Rattus norvegicus Ptpn12 – Tyrosine-protein phosphatase non-receptor type 12 [G3V7Q4]

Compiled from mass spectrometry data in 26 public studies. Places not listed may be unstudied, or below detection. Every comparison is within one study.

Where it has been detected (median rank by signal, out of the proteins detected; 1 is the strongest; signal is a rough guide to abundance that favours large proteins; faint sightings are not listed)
NR8383 cells	rank 800 of 6000 (1 study)
lung	rank 2000 of 7600 (2 studies, 1700 to 2400)
spinal cord	rank 2100 of 7100 (1 study)
cerebellar white matter	rank 2100 of 4900 (1 study)
RCS cells	rank 1800 of 3400 (1 study)
heart	rank 2800 of 6700 (1 study)
cardiomyocytes	rank 2400 of 4700 (2 studies, 2300 to 2500)
neurointermediate lobe of pituitary	rank 3000 of 7400 (2 studies, 2600 to 3500)
glomerulus	rank 2800 of 6200 (1 study)
heart left ventricle	rank 2100 of 3300 (1 study)
heart primordium	rank 3300 of 7200 (1 study)
cerebellum molecular layer	rank 2900 of 5100 (1 study)
primitive heart tube	rank 3500 of 7100 (1 study)
Sertoli cells	rank 2800 of 4400 (1 study)
INS-1E cells	rank 4200 of 10000 (1 study)
cultured neuronal cells	rank 3400 of 6300 (1 study)
kidney	rank 3600 of 7300 (3 studies, 3400 to 3800)
left ventricle	rank 3200 of 5400 (1 study)
right atrium	rank 3300 of 5700 (1 study)
cortical neurons	rank 3000 of 4700 (1 study)
left atrium	rank 3300 of 5600 (1 study)
kidney tubules	rank 3500 of 5900 (1 study)
right ventricle	rank 3400 of 5300 (1 study)
bone marrow mesenchymal stromal cells	rank 4100 of 7300 (1 study)
hippocampus	rank 5400 of 8500 (2 studies, 5300 to 5600)

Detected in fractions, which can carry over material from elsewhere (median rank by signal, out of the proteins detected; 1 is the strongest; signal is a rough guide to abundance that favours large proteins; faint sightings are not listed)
INS-1E cells, cytoplasm	rank 1900 of 6800 (1 study)

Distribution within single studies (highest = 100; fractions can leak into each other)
fractions of INS-1E cells: cytoplasm 100, whole 31, membranes 3, nucleus 2

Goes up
angiotumoroid (tumor cells plus microvascular fragments) vs tumor cell spheroid — angiotumoroids of primary rat breast tumor cells co-cultured with adipose-derived microvascular fragments in low-attachment culture vs spheroids of primary rat breast tumor cells grown in low-attachment culture — 1.7x (n=4)

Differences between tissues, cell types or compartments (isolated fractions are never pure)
cytoplasm vs total lysate — Rattus norvegicus INS-1E cells — 2.5x higher (n=3)
membrane fraction vs total lysate — Rattus norvegicus INS-1E cells — 12x lower (n=3)
nucleus vs total lysate — Rattus norvegicus INS-1E cells — 9.4x lower (n=3)
lung vs kidney — Rattus norvegicus — 1.5x higher (n=4)

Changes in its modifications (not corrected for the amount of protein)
S448 phosphorylation (G3V7Q4): DNP vs untreated — differentiated rat L6 myotubes — 3.9x lower (n=4)
S448 phosphorylation (G3V7Q4): aripiprazole vs untreated — differentiated rat L6 myotubes — 2.6x lower (n=4)
S602 phosphorylation (G3V7Q4): hyperosmotic stress vs untreated — differentiated rat L6 myotubes — 2.4x lower (n=3)
S667 phosphorylation (G3V7Q4): DNP vs untreated — differentiated rat L6 myotubes — 3.1x lower (n=4)